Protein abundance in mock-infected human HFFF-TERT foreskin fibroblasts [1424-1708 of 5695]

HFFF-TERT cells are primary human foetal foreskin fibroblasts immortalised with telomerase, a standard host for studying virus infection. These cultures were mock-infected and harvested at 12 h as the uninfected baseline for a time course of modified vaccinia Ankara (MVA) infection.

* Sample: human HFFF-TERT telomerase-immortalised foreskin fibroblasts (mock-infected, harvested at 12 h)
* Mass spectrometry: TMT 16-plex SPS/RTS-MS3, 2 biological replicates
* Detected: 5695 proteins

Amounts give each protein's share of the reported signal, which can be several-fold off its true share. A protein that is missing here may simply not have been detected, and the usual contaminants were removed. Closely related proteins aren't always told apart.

rank	gene	protein name	amount (%)
1424	NRP1	Neuropilin-1	0.018
1425	NUP37	Nucleoporin Nup37	0.018
1426	ACAT2	Acetyl-CoA acetyltransferase, cytosolic	0.018
1427	MTA2	Metastasis-associated protein MTA2	0.018
1428	RBM17	Splicing factor 45	0.018
1429	CBX1	Chromobox protein homolog 1	0.018
1430	SRRM2	Serine/arginine repetitive matrix protein 2	0.018
1431	SDHA	Succinate dehydrogenase [ubiquinone] flavoprotein subunit, mitochondrial	0.018
1432	ITGA1	Integrin alpha-1	0.018
1433	NCAPH	Condensin complex subunit 2	0.018
1434	STK24	Serine/threonine-protein kinase 24	0.018
1435	RACGAP1	Rac GTPase-activating protein 1	0.018
1436	DDB2	DNA damage-binding protein 2	0.018
1437	DARS2	Aspartate--tRNA ligase, mitochondrial	0.018
1438	HMGB2	High mobility group protein B2	0.018
1439	SH3GLB1	Endophilin-B1	0.018
1440	GBA1	Lysosomal acid glucosylceramidase	0.018
1441	STK38	Serine/threonine-protein kinase 38	0.017
1442	PPP2R2A	Serine/threonine-protein phosphatase 2A 55 kDa regulatory subunit B alpha isoform	0.017
1443	FGF2	Fibroblast growth factor 2	0.017
1444	IPO9	Importin-9	0.017
1445	PDS5A	Sister chromatid cohesion protein PDS5 homolog A	0.017
1446	GIGYF2	GRB10-interacting GYF protein 2	0.017
1447	SPTBN4	Spectrin beta chain, non-erythrocytic 4	0.017
1448	RUFY1	RUN and FYVE domain-containing protein 1	0.017
1449	SPAG9	C-Jun-amino-terminal kinase-interacting protein 4	0.017
1450	ECE1	Endothelin-converting enzyme 1	0.017
1451	GCLM	Glutamate--cysteine ligase regulatory subunit	0.017
1452	RIPOR1	Rho family-interacting cell polarization regulator 1	0.017
1453	AGPS	Alkyldihydroxyacetonephosphate synthase, peroxisomal	0.017
1454	MAP7D1	MAP7 domain-containing protein 1	0.017
1455	PLCB3	1-phosphatidylinositol 4,5-bisphosphate phosphodiesterase beta-3	0.017
1456	TSN	Translin	0.017
1457	NLN	Neurolysin, mitochondrial	0.017
1458	LUC7L3	Luc7-like protein 3	0.017
1459	COL5A1	Collagen alpha-1(V) chain	0.017
1460	LXN	Latexin	0.017
1461	EIF1AX	Eukaryotic translation initiation factor 1A, X-chromosomal	0.017
1462	MRPL14	Large ribosomal subunit protein uL14m	0.017
1463	CIP2A	Protein CIP2A	0.017
1464	SCARB2	Lysosome membrane protein 2	0.017
1465	U2SURP	U2 snRNP-associated SURP motif-containing protein	0.017
1466	BLVRB	Flavin reductase (NADPH)	0.017
1467	CUTA	Protein CutA	0.017
1468	ABCF3	ATP-binding cassette sub-family F member 3	0.017
1469	PNPT1	Polyribonucleotide nucleotidyltransferase 1, mitochondrial	0.017
1470	GNG12	Guanine nucleotide-binding protein G(I)/G(S)/G(O) subunit gamma-12	0.017
1471	PMPCB	Mitochondrial-processing peptidase subunit beta	0.017
1472	SRP19	Signal recognition particle 19 kDa protein	0.017
1473	PAK3	Serine/threonine-protein kinase PAK 3	0.017
1474	RNF213	E3 ubiquitin-protein ligase RNF213	0.017
1475	ACAP2	Arf-GAP with coiled-coil, ANK repeat and PH domain-containing protein 2	0.017
1476	UBA5	Ubiquitin-like modifier-activating enzyme 5	0.017
1477	RAB34	Ras-related protein Rab-34	0.017
1478	RBM3	RNA-binding protein 3	0.017
1479	TGFB1I1	Transforming growth factor beta-1-induced transcript 1 protein	0.017
1480	RAB1B	Ras-related protein Rab-1B	0.017
1481	DCTN3	Dynactin subunit 3	0.017
1482	TRIM16	Tripartite motif-containing protein 16	0.017
1483	DNAJB11	DnaJ homolog subfamily B member 11	0.017
1484	WDR75	WD repeat-containing protein 75	0.017
1485	WNT5A	Protein Wnt-5a	0.017
1486	TAOK3	Serine/threonine-protein kinase TAO3	0.017
1487	RBM8A	RNA-binding protein 8A	0.017
1488	OSBP	Oxysterol-binding protein 1	0.017
1489	BTF3L4	Transcription factor BTF3 homolog 4	0.017
1490	LANCL2	LanC-like protein 2	0.017
1491	AFG2A	ATPase family gene 2 protein homolog A	0.017
1492	SYMPK	Symplekin	0.017
1493	RB1	Retinoblastoma-associated protein	0.017
1494	ZNF638	Zinc finger protein 638	0.017
1495	GPC1	Glypican-1	0.017
1496	RAB21	Ras-related protein Rab-21	0.017
1497	LRRC47	Leucine-rich repeat-containing protein 47	0.017
1498	INPPL1	Phosphatidylinositol 3,4,5-trisphosphate 5-phosphatase 2	0.017
1499	NAXE	NAD(P)H-hydrate epimerase	0.017
1500	OSBPL8	Oxysterol-binding protein-related protein 8	0.017
1501	RABEP1	Rab GTPase-binding effector protein 1	0.017
1502	HMBS	Porphobilinogen deaminase	0.017
1503	SMARCA4	SWI/SNF-related matrix-associated actin-dependent regulator of chromatin subfamily A member 4	0.017
1504	CNN1	Calponin-1	0.017
1505	ANKFY1	Rabankyrin-5	0.017
1506	NCAPG	Condensin complex subunit 3	0.017
1507	VPS35L	VPS35 endosomal protein-sorting factor-like	0.017
1508	DOCK7	Dedicator of cytokinesis protein 7	0.017
1509	HOOK3	Protein Hook homolog 3	0.017
1510	CLINT1	Clathrin interactor 1	0.017
1511	RPL26L1	Ribosomal protein uL24-like	0.017
1512	GPS1	COP9 signalosome complex subunit 1	0.017
1513	BICD2	Protein bicaudal D homolog 2	0.017
1514	CTNNBL1	Beta-catenin-like protein 1	0.017
1515	CD47	Leukocyte surface antigen CD47	0.017
1516	PACS1	Phosphofurin acidic cluster sorting protein 1	0.017
1517	ELP1	Elongator complex protein 1	0.017
1518	MRC2	C-type mannose receptor 2	0.017
1519	PPP6R3	Serine/threonine-protein phosphatase 6 regulatory subunit 3	0.016
1520	HMGB3	High mobility group protein B3	0.016
1521	FAH	Fumarylacetoacetase	0.016
1522	H2AZ2	Histone H2A.V	0.016
1523	NUP88	Nuclear pore complex protein Nup88	0.016
1524	SPTLC2	Serine palmitoyltransferase 2	0.016
1525	DYNC1LI2	Cytoplasmic dynein 1 light intermediate chain 2	0.016
1526	DERA	Deoxyribose-phosphate aldolase	0.016
1527	HOMER3	Homer protein homolog 3	0.016
1528	RAP1B	Ras-related protein Rap-1b	0.016
1529	HNRNPA0	Heterogeneous nuclear ribonucleoprotein A0	0.016
1530	ESF1	ESF1 homolog	0.016
1531	THY1	Thy-1 membrane glycoprotein	0.016
1532	CHMP1A	Charged multivesicular body protein 1a	0.016
1533	RPL36	Large ribosomal subunit protein eL36	0.016
1534	NCBP1	Nuclear cap-binding protein subunit 1	0.016
1535	SLC25A6	ADP/ATP translocase 3	0.016
1536	KRR1	KRR1 small subunit processome component homolog	0.016
1537	SNX29	Sorting nexin-29	0.016
1538	PPP1CB	Serine/threonine-protein phosphatase PP1-beta catalytic subunit	0.016
1539	PFDN6	Prefoldin subunit 6	0.016
1540	SPTBN2	Spectrin beta chain, non-erythrocytic 2	0.016
1541	MTPN	Myotrophin	0.016
1542	PCNP	PEST proteolytic signal-containing nuclear protein	0.016
1543	SPARC	SPARC	0.016
1544	TMEM214	Transmembrane protein 214	0.016
1545	ALDH2	Aldehyde dehydrogenase, mitochondrial	0.016
1546	TSG101	Tumor susceptibility gene 101 protein	0.016
1547	EXOC1	Exocyst complex component 1	0.016
1548	UBE2V1	Ubiquitin-conjugating enzyme E2 variant 1	0.016
1549	TMED9	Transmembrane emp24 domain-containing protein 9	0.016
1550	SNX2	Sorting nexin-2	0.016
1551	CSNK1A1	Casein kinase I isoform alpha	0.016
1552	PDIA5	Protein disulfide-isomerase A5	0.016
1553	SYAP1	Synapse-associated protein 1	0.016
1554	NUP107	Nuclear pore complex protein Nup107	0.016
1555	AKAP11	A-kinase anchor protein 11	0.016
1556	ZRANB2	Zinc finger Ran-binding domain-containing protein 2	0.016
1557	TM9SF3	Transmembrane 9 superfamily member 3	0.016
1558	ANP32A	Acidic leucine-rich nuclear phosphoprotein 32 family member A	0.016
1559	RTCA	RNA 3'-terminal phosphate cyclase	0.016
1560	RIC8A	Chaperone Ric-8A	0.016
1561	SRI	Sorcin	0.016
1562	PPIC	Peptidyl-prolyl cis-trans isomerase C	0.016
1563	ZFR	Zinc finger RNA-binding protein	0.016
1564	ALYREF	THO complex subunit 4	0.016
1565	KIF2A	Kinesin-like protein KIF2A	0.016
1566	PRPF4	U4/U6 small nuclear ribonucleoprotein Prp4	0.016
1567	ACAA1	3-ketoacyl-CoA thiolase, peroxisomal	0.016
1568	PDCD10	Programmed cell death protein 10	0.016
1569	LAMP2	Lysosome-associated membrane glycoprotein 2	0.016
1570	FIP1L1	Pre-mRNA 3'-end-processing factor FIP1	0.016
1571	DCTN4	Dynactin subunit 4	0.016
1572	FARSA	Phenylalanine--tRNA ligase alpha subunit	0.016
1573	PKN2	Serine/threonine-protein kinase N2	0.016
1574	UTP20	Small subunit processome component 20 homolog	0.016
1575	ARFGEF1	Brefeldin A-inhibited guanine nucleotide-exchange protein 1	0.016
1576	GLTP	Glycolipid transfer protein	0.016
1577	ATP13A1	Endoplasmic reticulum transmembrane helix translocase	0.016
1578	SRRM1	Serine/arginine repetitive matrix protein 1	0.016
1579	PCYOX1	Prenylcysteine oxidase 1	0.016
1580	TPX2	Targeting protein for Xklp2	0.016
1581	NIT2	Omega-amidase NIT2	0.016
1582	NT5C3A	Cytosolic 5'-nucleotidase 3A	0.016
1583	SRP14	Signal recognition particle 14 kDa protein	0.016
1584	GMFB	Glia maturation factor beta	0.016
1585	RAC1	Ras-related C3 botulinum toxin substrate 1	0.016
1586	ACAD9	Complex I assembly factor ACAD9, mitochondrial	0.016
1587	RAD21	Double-strand-break repair protein rad21 homolog	0.016
1588	EML4	Echinoderm microtubule-associated protein-like 4	0.016
1589	ESYT2	Extended synaptotagmin-2	0.016
1590	PIP4K2B	Phosphatidylinositol 5-phosphate 4-kinase type-2 beta	0.016
1591	UFM1	Ubiquitin-fold modifier 1	0.016
1592	TAX1BP1	Tax1-binding protein 1	0.016
1593	LMOD1	Leiomodin-1	0.016
1594	ATAD3A	ATPase family AAA domain-containing protein 3A	0.016
1595	CDC27	Cell division cycle protein 27 homolog	0.016
1596	NDUFA9	NADH dehydrogenase [ubiquinone] 1 alpha subcomplex subunit 9, mitochondrial	0.016
1597	P3H3	Prolyl 3-hydroxylase 3	0.016
1598	EIF4H	Eukaryotic translation initiation factor 4H	0.016
1599	DYNLRB1	Dynein light chain roadblock-type 1	0.016
1600	FKBP8	Peptidyl-prolyl cis-trans isomerase FKBP8	0.016
1601	PEX14	Peroxisomal membrane protein PEX14	0.015
1602	GORASP2	Golgi reassembly-stacking protein 2	0.015
1603	COL3A1	Collagen alpha-1(III) chain	0.015
1604	MRPL11	Large ribosomal subunit protein uL11m	0.015
1605	NEK9	Serine/threonine-protein kinase Nek9	0.015
1606	NEFH	Neurofilament heavy polypeptide	0.015
1607	PPP1R18	Phostensin	0.015
1608	DPM1	Dolichol-phosphate mannosyltransferase subunit 1	0.015
1609	IVD	Isovaleryl-CoA dehydrogenase, mitochondrial	0.015
1610	ZPR1	Zinc finger protein ZPR1	0.015
1611	ERCC6L	DNA excision repair protein ERCC-6-like	0.015
1612	TUBB1	Tubulin beta-1 chain	0.015
1613	LIPA	Lysosomal acid lipase/cholesteryl ester hydrolase	0.015
1614	BROX	BRO1 domain-containing protein BROX	0.015
1615	EHBP1	EH domain-binding protein 1	0.015
1616	ANP32E	Acidic leucine-rich nuclear phosphoprotein 32 family member E	0.015
1617	FAT1	Protocadherin Fat 1	0.015
1618	PAPSS1	Bifunctional 3'-phosphoadenosine 5'-phosphosulfate synthase 1	0.015
1619	MYPN	Myopalladin	0.015
1620	FBN2	Fibrillin-2	0.015
1621	KIF23	Kinesin-like protein KIF23	0.015
1622	STUB1	E3 ubiquitin-protein ligase CHIP	0.015
1623	IMPA1	Inositol monophosphatase 1	0.015
1624	SLFN5	Schlafen family member 5	0.015
1625	POLR1A	DNA-directed RNA polymerase I subunit RPA1	0.015
1626	DNMBP	Dynamin-binding protein	0.015
1627	RPL7L1	Ribosomal protein uL30-like	0.015
1628	RNMT	mRNA cap guanine-N(7) methyltransferase	0.015
1629	GFUS	GDP-L-fucose synthase	0.015
1630	SLC25A1	Tricarboxylate transport protein, mitochondrial	0.015
1631	ELAC2	Zinc phosphodiesterase ELAC protein 2	0.015
1632	DCUN1D1	DCN1-like protein 1	0.015
1633	LUZP1	Leucine zipper protein 1	0.015
1634	CDK2	Cyclin-dependent kinase 2	0.015
1635	CHD3	Chromodomain-helicase-DNA-binding protein 3	0.015
1636	CDC73	Parafibromin	0.015
1637	AFAP1	Actin filament-associated protein 1	0.015
1638	NMD3	60S ribosomal export protein NMD3	0.015
1639	UAP1L1	UDP-N-acetylhexosamine pyrophosphorylase-like protein 1	0.015
1640	SORD	Sorbitol dehydrogenase	0.015
1641	PLXNA1	Plexin-A1	0.015
1642	STX5	Syntaxin-5	0.015
1643	DOCK10	Dedicator of cytokinesis protein 10	0.015
1644	KPNA6	Importin subunit alpha-7	0.015
1645	ATAD3B	ATPase family AAA domain-containing protein 3B	0.015
1646	PPP4R1	Serine/threonine-protein phosphatase 4 regulatory subunit 1	0.015
1647	PSMG2	Proteasome assembly chaperone 2	0.015
1648	ECI2	Enoyl-CoA delta isomerase 2	0.015
1649	UROD	Uroporphyrinogen decarboxylase	0.015
1650	CPSF3	Cleavage and polyadenylation specificity factor subunit 3	0.015
1651	STING1	Stimulator of interferon genes protein	0.015
1652	PRKAR2B	cAMP-dependent protein kinase type II-beta regulatory subunit	0.015
1653	COG3	Conserved oligomeric Golgi complex subunit 3	0.015
1654	TUBGCP2	Gamma-tubulin complex component 2	0.015
1655	MORC3	MORC family CW-type zinc finger protein 3	0.015
1656	GCLC	Glutamate--cysteine ligase catalytic subunit	0.015
1657	PTPN11	Tyrosine-protein phosphatase non-receptor type 11	0.015
1658	XPO5	Exportin-5	0.015
1659	TEX10	Testis-expressed protein 10	0.015
1660	MICAL1	[F-actin]-monooxygenase MICAL1	0.015
1661	FSTL1	Follistatin-related protein 1	0.015
1662	STAT6	Signal transducer and activator of transcription 6	0.015
1663	PPA2	Inorganic pyrophosphatase 2, mitochondrial	0.015
1664	SPART	Spartin	0.015
1665	EIF2AK4	eIF-2-alpha kinase GCN2	0.015
1666	RPL35	Large ribosomal subunit protein uL29	0.015
1667	UCHL5	Ubiquitin carboxyl-terminal hydrolase isozyme L5	0.015
1668	COPS6	COP9 signalosome complex subunit 6	0.015
1669	PDCL3	Phosducin-like protein 3	0.015
1670	PSMB4	Proteasome subunit beta type-4	0.015
1671	CSK	Tyrosine-protein kinase CSK	0.015
1672	CPOX	Oxygen-dependent coproporphyrinogen-III oxidase, mitochondrial	0.015
1673	RBM28	RNA-binding protein 28	0.015
1674	STAG2	Cohesin subunit SA-2	0.015
1675	U2AF1	Splicing factor U2AF 35 kDa subunit	0.015
1676	DLAT	Dihydrolipoyllysine-residue acetyltransferase component of pyruvate dehydrogenase complex, mitochondrial	0.015
1677	PPP3CA	Protein phosphatase 3 catalytic subunit alpha	0.015
1678	TOR1A	Torsin-1A	0.015
1679	CASP3	Caspase-3	0.015
1680	RSF1	Remodeling and spacing factor 1	0.015
1681	PDE12	2',5'-phosphodiesterase 12	0.015
1682	PPP1R10	Serine/threonine-protein phosphatase 1 regulatory subunit 10	0.015
1683	COG1	Conserved oligomeric Golgi complex subunit 1	0.015
1684	HINT1	Adenosine 5'-monophosphoramidase HINT1	0.014
1685	SPECC1L	Cytospin-A	0.014
1686	DCTD	Deoxycytidylate deaminase	0.014
1687	ARHGAP17	Rho GTPase-activating protein 17	0.014
1688	PRMT5	Protein arginine N-methyltransferase 5	0.014
1689	THYN1	Thymocyte nuclear protein 1	0.014
1690	USP8	Ubiquitin carboxyl-terminal hydrolase 8	0.014
1691	POLR2L	DNA-directed RNA polymerases I, II, and III subunit RPABC5	0.014
1692	GSS	Glutathione synthetase	0.014
1693	SERPINB1	Leukocyte elastase inhibitor	0.014
1694	TRIP13	Pachytene checkpoint protein 2 homolog	0.014
1695	ARL1	ADP-ribosylation factor-like protein 1	0.014
1696	EXOC3	Exocyst complex component 3	0.014
1697	CAMK2G	Calcium/calmodulin-dependent protein kinase type II subunit gamma	0.014
1698	CENPF	Centromere protein F	0.014
1699	PTGS1	Prostaglandin G/H synthase 1	0.014
1700	OGA	Protein O-GlcNAcase	0.014
1701	RPS15	Small ribosomal subunit protein uS19	0.014
1702	SEC16A	Protein transport protein Sec16A	0.014
1703	MAP1LC3B	Microtubule-associated protein 1 light chain 3 beta	0.014
1704	ENAH	Protein enabled homolog	0.014
1705	CDC16	Cell division cycle protein 16 homolog	0.014
1706	FAM98A	Protein FAM98A	0.014
1707	WDHD1	WD repeat and HMG-box DNA-binding protein 1	0.014
1708	LNPEP	Leucyl-cystinyl aminopeptidase	0.014